## Proteins of Anaerostipes caccae co-cultured with Eggerthella lenta in BHI medium [1-272 of 817]

Anaerostipes caccae, a butyrate-producing gut anaerobe, was grown together with Eggerthella lenta DSM 2243 in yeast-hemin brain heart infusion medium, without added bile acids. E. lenta is a gut actinobacterium that modifies bile acids by oxidising and epimerising their hydroxyl groups. Mixed-culture pellets were taken after six hours and analysed by label-free proteomics, so the proteins come from both bacteria.

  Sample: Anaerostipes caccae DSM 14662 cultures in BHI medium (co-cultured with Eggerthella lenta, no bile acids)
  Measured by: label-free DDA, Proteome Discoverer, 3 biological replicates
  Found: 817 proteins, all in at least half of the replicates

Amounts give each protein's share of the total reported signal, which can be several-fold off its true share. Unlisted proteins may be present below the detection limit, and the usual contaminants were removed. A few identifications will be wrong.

pyruvate:ferredoxin (flavodoxin) oxidoreductase (nifJ) [WP_009290946.1]: 6.1%; acetyl-CoA C-acetyltransferase (WP_039930536.1): 4.3%; acyl-CoA dehydrogenase (WP_009290555.1): 3.9%; electron transfer flavoprotein subunit beta/FixA family protein (acrB_1) [WP_006565763.1]: 3.9%; electron transfer flavoprotein subunit alpha/FixB family protein (WP_006565762.1): 3%; elongation factor Tu (tuf) [WP_006568224.1]: 2.5%; PTS sugar transporter subunit IIB (WP_022260852.1): 2.1%; enoyl-CoA hydratase-related protein (echA8_1) [WP_006565766.1]: 1.9%; type I glyceraldehyde-3-phosphate dehydrogenase (gap) [WP_009291154.1]: 1.8%; glucose-6-phosphate isomerase (pgi) [WP_006568159.1]: 1.8%; bifunctional 4-hydroxy-3-methylbut-2-enyl diphosphate reductase/30S ribosomal protein S1 (ispH) [WP_009288719.1]: 1.6%; 30S ribosomal protein S5 (rpsE) [WP_006568502.1]: 1.5%; HPr family phosphocarrier protein (ptsH_3) [WP_006568975.1]: 1.5%; 50S ribosomal protein L7/L12 (rplL) [WP_006568218.1]: 1.4%; chaperonin GroEL (groL) [WP_006568088.1]: 1.4%; HU family DNA-binding protein (hup) [WP_006567569.1]: 1.3%; class II fructose-1,6-bisphosphate aldolase (fba_6) [WP_006567467.1]: 1.2%; GGGtGRT protein (WP_006566857.1): 1.2%; 3-hydroxybutyryl-CoA dehydrogenase (WP_009290554.1): 1.1%; 50S ribosomal protein L1 (rplA) [WP_009290185.1]: 1.1%; 50S ribosomal protein L4 (rplD) [WP_006568486.1]: 1%; rubrerythrin family protein (rbr1) [WP_006568167.1]: 0.99%; 30S ribosomal protein S8 (rpsH) [WP_006568499.1]: 0.98%; triose-phosphate isomerase (tpiA) [WP_039930792.1]: 0.96%; 50S ribosomal protein L10 (rplJ) [WP_009290157.1]: 0.95%; elongation factor G (fusA) [WP_022261110.1]: 0.92%; hypothetical protein (WP_006566856.1): 0.91%; 50S ribosomal protein L6 (rplF) [WP_006568500.1]: 0.81%; 30S ribosomal protein S7 (rpsG) [WP_024729154.1]: 0.8%.
phosphoglycerate kinase (pgk) [WP_006565429.1]: 0.8%; ketol-acid reductoisomerase (ilvC) [WP_009289591.1]: 0.8%; pyruvate, phosphate dikinase (WP_009288948.1): 0.77%; 50S ribosomal protein L19 (rplS) [WP_006567393.1]: 0.73%; 30S ribosomal protein S6 (rpsF) [WP_022261262.1]: 0.73%; AbrB/MazE/SpoVT family DNA-binding domain-containing protein (abrB_2) [WP_006567976.1]: 0.7%; 50S ribosomal protein L11 (rplK) [WP_006568184.1]: 0.67%; 4Fe-4S dicluster domain-containing protein (WP_006568913.1): 0.66%; translation elongation factor Ts (tsf) [WP_006567144.1]: 0.65%; 50S ribosomal protein L21 (rplU) [WP_006566700.1]: 0.65%; 50S ribosomal protein L5 (rplE) [WP_009289943.1]: 0.64%; phosphoenolpyruvate--protein phosphotransferase (WP_009290425.1): 0.63%; 30S ribosomal protein S3 (rpsC) [WP_006568491.1]: 0.6%; adenylosuccinate lyase (purB) [WP_006566548.1]: 0.6%; 50S ribosomal protein L29 (rpmC) [WP_006568493.1]: 0.59%; 50S ribosomal protein L13 (rplM) [WP_006568523.1]: 0.59%; acetate kinase (ackA) [WP_009290486.1]: 0.58%; 50S ribosomal protein L17 (rplQ) [WP_006568513.1]: 0.56%; trigger factor (tig) [WP_009289070.1]: 0.51%; 50S ribosomal protein L15 (rplO) [WP_009289940.1]: 0.49%; 30S ribosomal protein S4 (rpsD) [WP_006568511.1]: 0.49%; phosphoribosylaminoimidazolesuccinocarboxamide synthase (purC) [WP_006566550.1]: 0.48%; 30S ribosomal protein S13 (rpsM) [WP_006568509.1]: 0.48%; 30S ribosomal protein S10 (rpsJ) [WP_009289945.1]: 0.45%; 6-phospho-alpha-glucosidase (WP_225103768.1): 0.45%; NADPH-dependent glutamate synthase (gltD_2) [WP_006568053.1]: 0.45%; ribosome recycling factor (frr) [WP_006566986.1]: 0.42%; 30S ribosomal protein S2 (rpsB) [WP_009289773.1]: 0.42%; 50S ribosomal protein L23 (rplW) [WP_006568487.1]: 0.41%.
50S ribosomal protein L18 (rplR) [WP_009289942.1]: 0.41%; butyryl-CoA:acetate CoA-transferase (WP_009289418.1): 0.4%; 30S ribosomal protein S19 (rpsS) [WP_006568489.1]: 0.38%; 50S ribosomal protein L30 (rpmD) [WP_009289941.1]: 0.38%; pyruvate kinase (WP_022260797.1): 0.38%; iron-containing alcohol dehydrogenase (WP_009291214.1): 0.37%; zinc-binding dehydrogenase (WP_009290918.1): 0.36%; 30S ribosomal protein S15 (rpsO) [WP_006565808.1]: 0.34%; arginine deiminase (arcA) [WP_009304187.1]: 0.34%; NADH peroxidase (rbr3A_1) [WP_006568293.1]: 0.34%; molecular chaperone DnaK (dnaK_1) [WP_006567283.1]: 0.34%; 30S ribosomal protein S16 (rpsP) [WP_009288711.1]: 0.32%; BMP family ABC transporter substrate-binding protein (WP_022260805.1): 0.31%; 6-phosphofructokinase (pfkA) [WP_006566089.1]: 0.3%; 50S ribosomal protein L2 (rplB) [WP_022260817.1]: 0.28%; transaldolase (fsaA_2) [WP_009291221.1]: 0.27%; adenylate kinase (adk) [WP_006568506.1]: 0.27%; DNA-directed RNA polymerase subunit alpha (rpoA) [WP_006568512.1]: 0.27%; acyl-CoA dehydrogenase family protein (mmgC) [WP_006566830.1]: 0.27%; 50S ribosomal protein L3 (rplC) [WP_006568485.1]: 0.26%; myo-inosose-2 dehydratase (iolE) [WP_009289344.1]: 0.26%; fructose-6-phosphate aldolase (fsa) [WP_009289078.1]: 0.25%; inositol 2-dehydrogenase (iolG) [WP_009289360.1]: 0.24%; 4-hydroxy-tetrahydrodipicolinate synthase (dapA_1) [WP_009290753.1]: 0.23%; 50S ribosomal protein L14 (rplN) [WP_006568495.1]: 0.23%; IMP dehydrogenase (guaB) [WP_009290306.1]: 0.23%; rod shape-determining protein MreB (mreB_2) [WP_006568322.1]: 0.23%; FAD-dependent oxidoreductase (WP_009289824.1): 0.22%; 50S ribosomal protein L24 (rplX) [WP_006568496.1]: 0.21%.
peptidylprolyl isomerase (ppiB) [WP_006566342.1]: 0.21%; DNA-directed RNA polymerase subunit beta (rpoB) [WP_022261111.1]: 0.21%; preprotein translocase subunit SecA (secA) [WP_009289916.1]: 0.21%; glutamine--fructose-6-phosphate transaminase (isomerizing) (glmS) [WP_009289073.1]: 0.2%; co-chaperone GroES (groS) [WP_006568089.1]: 0.2%; ornithine carbamoyltransferase (argF) [WP_009304188.1]: 0.2%; septation regulator SpoVG (spoVG_1) [WP_006567998.1]: 0.2%; NADP-specific glutamate dehydrogenase (WP_009290041.1): 0.2%; polyribonucleotide nucleotidyltransferase (pnp) [WP_009290523.1]: 0.19%; transketolase family protein (WP_009289076.1): 0.19%; phosphate acetyltransferase (pta) [WP_006565854.1]: 0.19%; NADP-dependent isocitrate dehydrogenase (WP_009290680.1): 0.18%; sulfide/dihydroorotate dehydrogenase-like FAD/NAD-binding protein (pyrK_2) [WP_022261290.1]: 0.18%; 2,3-bisphosphoglycerate-independent phosphoglycerate mutase (gpmI) [WP_009291157.1]: 0.18%; phospho-sugar mutase (WP_009290199.1): 0.17%; 50S ribosomal protein L22 (rplV) [WP_006568490.1]: 0.17%; SDR family oxidoreductase (WP_039930519.1): 0.17%; 50S ribosomal protein L16 (rplP) [WP_006568492.1]: 0.16%; hypothetical protein (WP_009290992.1): 0.16%; cold-shock protein (WP_015760322.1): 0.15%; DNA-directed RNA polymerase subunit beta' (rpoC) [WP_006568220.1]: 0.15%; phosphoglycerate dehydrogenase (serA) [WP_006566722.1]: 0.15%; ribosome-associated translation inhibitor RaiA (yvyD) [WP_006568547.1]: 0.15%; 50S ribosomal protein L20 (rplT) [WP_006569063.1]: 0.14%; hydratase (dmdA_1) [WP_009289465.1]: 0.14%; nickel-dependent lactate racemase (larA) [WP_009289551.1]: 0.14%; pyruvate carboxylase (WP_022260847.1): 0.14%; beta-ketoacyl-ACP synthase II (fabF) [WP_006568465.1]: 0.13%; translation initiation factor IF-3 (infC) [WP_006569065.1]: 0.13%.
argininosuccinate synthase (argG) [WP_006566733.1]: 0.13%; F0F1 ATP synthase subunit beta (atpD_3) [WP_006567599.1]: 0.13%; NADH peroxidase (rbr3A_2) [WP_006568456.1]: 0.13%; glycerol dehydrogenase (dhaD) [WP_006567890.1]: 0.13%; DivIVA domain-containing protein (WP_009290519.1): 0.13%; aspartate-semialdehyde dehydrogenase (asd2) [WP_006566723.1]: 0.13%; 3-phosphoserine/phosphohydroxythreonine transaminase (serC) [WP_022260775.1]: 0.12%; phosphoribosylaminoimidazolecarboxamide formyltransferase (WP_009290267.1): 0.12%; elongation factor P (efp) [WP_006567210.1]: 0.12%; ribose 5-phosphate isomerase B (rpiB) [WP_009289357.1]: 0.12%; glutamate synthase large subunit (gltB_2) [WP_006567318.1]: 0.11%; electron transfer flavoprotein subunit alpha/FixB family protein (WP_083809544.1): 0.11%; hypothetical protein (WP_006568093.1): 0.11%; threonine synthase (WP_009288998.1): 0.11%; 50S ribosomal protein L31 (rpmE) [WP_009290709.1]: 0.11%; transcription elongation factor GreA (greA) [WP_006565736.1]: 0.11%; S1 RNA-binding domain-containing protein (WP_009288990.1): 0.11%; transketolase (WP_009289077.1): 0.1%; UTP--glucose-1-phosphate uridylyltransferase GalU (galU) [WP_009290652.1]: 0.1%; serine hydroxymethyltransferase (glyA) [WP_006566841.1]: 0.1%; 30S ribosomal protein S1 (rpsA) [WP_009306651.1]: 0.1%; FAD-dependent oxidoreductase (gltD_4) [WP_006565480.1]: 0.1%; electron transfer flavoprotein subunit beta/FixA family protein (acrB_3) [WP_009289555.1]: 0.097%; DEAD/DEAH box helicase (WP_009289968.1): 0.097%; molecular chaperone DnaK (dnaK) [WP_015761526.1] from Eggerthella lenta: 0.095%; NAD(P)/FAD-dependent oxidoreductase (lhgO) [WP_006565479.1]: 0.094%; phosphoribosylformylglycinamidine synthase (WP_009288866.1): 0.092%; glycerol-3-phosphate dehydrogenase (gpsA_2) [WP_006565482.1]: 0.092%; ornithine carbamoyltransferase (arcB) [WP_006565741.1]: 0.091%.
nucleotide exchange factor GrpE (grpE) [WP_009289867.1]: 0.09%; PTS glucitol/sorbitol transporter subunit IIA (WP_006565778.1): 0.09%; RidA family protein (WP_039930231.1): 0.089%; thioredoxin (trxA) [WP_022261269.1]: 0.088%; cofactor-independent phosphoglycerate mutase (WP_009289914.1): 0.087%; dihydroxy-acid dehydratase (ilvD_1) [WP_006566719.1]: 0.087%; F0F1 ATP synthase subunit beta (atpD_1) [WP_006568944.1]: 0.086%; FAD-binding oxidoreductase (WP_009289552.1): 0.086%; amino acid ABC transporter ATP-binding protein (glnQ_1) [WP_006565743.1]: 0.084%; protein jag (WP_009290243.1): 0.084%; aspartate kinase (WP_009289913.1): 0.083%; diaminopimelate dehydrogenase (WP_009291220.1): 0.081%; glucosamine-6-phosphate deaminase (nagB) [WP_009291147.1]: 0.081%; YbaB/EbfC family nucleoid-associated protein (WP_006568384.1): 0.079%; RidA family protein (WP_009608606.1): 0.079%; FAD-binding protein (WP_022261169.1): 0.079%; glycogen/starch/alpha-glucan phosphorylase (malP_1) [WP_006565840.1]: 0.079%; 3-oxoacyl-[acyl-carrier-protein] reductase (WP_009289957.1): 0.078%; class II fructose-bisphosphate aldolase (fba_4) [WP_006565458.1]: 0.077%; flavin reductase family protein (WP_009289559.1): 0.077%; 3-deoxy-7-phosphoheptulonate synthase (aroF_2) [WP_006566431.1]: 0.076%; hypothetical protein (WP_006568012.1): 0.076%; adenylosuccinate synthase (purA) [WP_009289065.1]: 0.075%; SDR family oxidoreductase (WP_009290903.1): 0.074%; glutamine-hydrolyzing GMP synthase (guaA) [WP_009291104.1]: 0.074%; 30S ribosome-binding factor RbfA (rbfA) [WP_006566949.1]: 0.074%; glucose-1-phosphate adenylyltransferase subunit GlgD (WP_009290491.1): 0.074%; histidine phosphatase family protein (WP_009289000.1): 0.072%; acetyl-CoA carboxylase biotin carboxylase subunit (WP_009289955.1): 0.072%.
electron transfer flavoprotein subunit beta/FixA family protein (acrB_2) [WP_006566831.1]: 0.071%; carbamate kinase (arcC) [WP_015760856.1] from Eggerthella lenta: 0.071%; 30S ribosomal protein S9 (rpsI) [WP_006568524.1]: 0.07%; 30S ribosomal protein S5 (rpsE) [WP_015760986.1] from Eggerthella lenta: 0.07%; amino acid ABC transporter substrate-binding protein (WP_009290694.1): 0.07%; transporter substrate-binding domain-containing protein (glnH_1) [WP_006565745.1]: 0.07%; glycine--tRNA ligase (glyQS) [WP_009290274.1]: 0.07%; 30S ribosomal protein S11 (rpsK) [WP_006568510.1]: 0.069%; DUF1667 domain-containing protein (WP_006565481.1): 0.069%; cysteine ABC transporter substrate-binding protein (glnH_3) [WP_006568214.1]: 0.068%; F0F1 ATP synthase subunit alpha (atpA_3) [WP_006567601.1]: 0.068%; DNA-directed RNA polymerase subunit omega (rpoZ) [WP_009291193.1]: 0.068%; deoxyuridine 5'-triphosphate nucleotidohydrolase (dut) [WP_006568160.1]: 0.068%; glucose-1-phosphate adenylyltransferase (glgC) [WP_006565843.1]: 0.067%; hypothetical protein (WP_039946371.1): 0.066%; YicC family protein (WP_006567361.1): 0.066%; hypothetical protein (WP_006568952.1): 0.066%; serine/threonine protein kinase (WP_009307323.1): 0.066%; LL-diaminopimelate aminotransferase (dapL) [WP_006565530.1]: 0.066%; ATP-dependent Clp endopeptidase proteolytic subunit ClpP (clpP_2) [WP_006566533.1]: 0.065%; methionine adenosyltransferase (metK) [WP_009290016.1]: 0.065%; N-acetylmannosamine-6-phosphate 2-epimerase (WP_039930423.1): 0.064%; PTS sugar transporter subunit IIB (levE_2) [WP_006565456.1]: 0.064%; iron-containing alcohol dehydrogenase (WP_009289822.1): 0.063%; cell division protein FtsZ (ftsZ) [WP_006565516.1]: 0.063%; PTS system mannose/fructose/sorbose family transporter subunit IID (manZ_7) [WP_006568881.1]: 0.063%; 50S ribosomal protein L27 (rpmA) [WP_006566702.1]: 0.063%; 5-(carboxyamino)imidazole ribonucleotide mutase (purE_1) [WP_022261295.1]: 0.063%; peptidylprolyl isomerase (WP_006567637.1): 0.062%.
FAD-binding protein (WP_009289556.1): 0.062%; 50S ribosomal protein L9 (rplI) [WP_009289370.1]: 0.062%; nitroreductase family protein (WP_022260725.1): 0.061%; PTS sugar transporter subunit IIB (WP_009290955.1): 0.061%; PFL family protein (WP_006567295.1): 0.06%; 50S ribosomal protein L9 (rplI) [WP_012809461.1] from Eggerthella lenta: 0.059%; 30S ribosomal protein S17 (rpsQ) [WP_009289944.1]: 0.059%; Cof-type HAD-IIB family hydrolase (ywpJ_2) [WP_006565898.1]: 0.059%; FprA family A-type flavoprotein (fprA_1) [WP_006566995.1]: 0.058%; GatB/YqeY domain-containing protein (WP_022260665.1): 0.057%; MetQ/NlpA family ABC transporter substrate-binding protein (WP_009290046.1): 0.057%; galactokinase (WP_009289038.1): 0.057%; hypothetical protein (WP_009307076.1): 0.055%; GerW family sporulation protein (WP_006565878.1): 0.055%; UDP-glucose 4-epimerase GalE (galE) [WP_009289035.1]: 0.055%; PTS sugar transporter subunit IIB (gatB_8) [WP_006567625.1]: 0.055%; dihydroxyacetone kinase subunit L (dhaL) [WP_009290916.1]: 0.054%; PTS glucose transporter subunit IIA (WP_009290003.1): 0.054%; NAD(P)H-dependent glycerol-3-phosphate dehydrogenase (gpsA_1) [WP_006567384.1]: 0.053%; hypothetical protein (WP_022260706.1): 0.053%; carboxylating nicotinate-nucleotide diphosphorylase (nadC) [WP_022260719.1]: 0.053%; ACP S-malonyltransferase (WP_009289958.1): 0.053%; leucine--tRNA ligase (leuS) [WP_009289428.1]: 0.053%; hypothetical protein (dfx_2) [WP_006566484.1]: 0.052%; 30S ribosomal protein S4 (rpsD) [WP_015761419.1] from Eggerthella lenta: 0.051%; lysine--tRNA ligase (lysS) [WP_009290606.1]: 0.05%; DUF1002 domain-containing protein (WP_006568363.1): 0.049%; DivIVA domain-containing protein (WP_015760948.1) from Eggerthella lenta: 0.049%; translation initiation factor IF-1 (infA) [WP_006568508.1]: 0.049%.
shikimate dehydrogenase (aroE_3) [WP_006567372.1]: 0.048%; hypothetical protein (WP_006566422.1): 0.048%; zinc ribbon domain-containing protein (WP_182483086.1): 0.048%; DUF5105 domain-containing protein (WP_006566147.1): 0.047%; CTP synthase (pyrG) [WP_006566375.1]: 0.047%; ammonia-forming cytochrome c nitrite reductase subunit c552 (WP_009306706.1): 0.047%; GntR family transcriptional regulator (csiR) [WP_006568174.1]: 0.046%; demethoxyubiquinone hydroxylase family protein (WP_009305370.1): 0.046%; branched-chain amino acid aminotransferase (WP_009290758.1): 0.046%; glutamate--tRNA ligase (gltX) [WP_009290430.1]: 0.045%; phenylalanine--tRNA ligase subunit beta (pheT) [WP_009288731.1]: 0.045%; septum site-determining protein MinD (WP_009290508.1): 0.044%; cytidylate kinase-like family protein (WP_009289615.1): 0.044%; TIGR00266 family protein (WP_009290917.1): 0.043%; translational GTPase TypA (bipA) [WP_009290752.1]: 0.043%; class II fructose-bisphosphate aldolase (WP_009290958.1): 0.042%; serine--tRNA ligase (WP_022261130.1): 0.042%; transcription termination/antitermination protein NusG (nusG) [WP_006568183.1]: 0.042%; carbamoyl-phosphate synthase large subunit (carB) [WP_009290896.1]: 0.042%; translation elongation factor Ts (tsf) [WP_015760400.1] from Eggerthella lenta: 0.042%; O-acetylhomoserine aminocarboxypropyltransferase/cysteine synthase (WP_009290527.1): 0.041%; methionine--tRNA ligase (metG) [WP_022260690.1]: 0.041%; carbohydrate kinase (iolC_3) [WP_006566002.1]: 0.041%; PTS sugar transporter subunit IIA (fruA_5) [WP_006567437.1]: 0.041%; ribosome assembly RNA-binding protein YhbY (WP_006566704.1): 0.041%; phosphoribosylformylglycinamidine cyclo-ligase (purM) [WP_009290296.1]: 0.04%; YidC/Oxa1 family membrane protein insertase (misCA) [WP_006568117.1]: 0.04%; 3-deoxy-7-phosphoheptulonate synthase (aroF_1) [WP_006567640.1]: 0.04%; 30S ribosomal protein S12 (rpsL) [WP_006568221.1]: 0.039%.
Mrp/NBP35 family ATP-binding protein (WP_009290949.1): 0.039%; molybdopterin-dependent oxidoreductase (WP_009607965.1): 0.039%; hypothetical protein (WP_006568897.1): 0.039%; single-stranded DNA-binding protein (ssb) [WP_009289372.1]: 0.038%; RNA polymerase sigma factor RpoD (sigA_2) [WP_009291195.1]: 0.037%; 3-isopropylmalate dehydrogenase (leuB) [WP_006566718.1]: 0.037%; proline--tRNA ligase (proS) [WP_009289276.1]: 0.037%; triose-phosphate isomerase (WP_009290960.1): 0.036%; phosphoribosylamine--glycine ligase (purD) [WP_022261293.1]: 0.036%; ABC transporter ATP-binding protein (potA_1) [WP_006565802.1]: 0.036%; phenylalanine--tRNA ligase subunit alpha (pheS) [WP_009288732.1]: 0.035%.

The top-ranked proteins are A. caccae's butyrate-forming enzymes: pyruvate:ferredoxin oxidoreductase, the electron transfer flavoprotein pair, acetyl-CoA acetyltransferase and acyl-CoA dehydrogenase, with 3-hydroxybutyryl-CoA dehydrogenase further down. Glycolytic enzymes and ribosomal proteins follow. The values are shares of each species' own protein total, so they do not show the mix of the two species.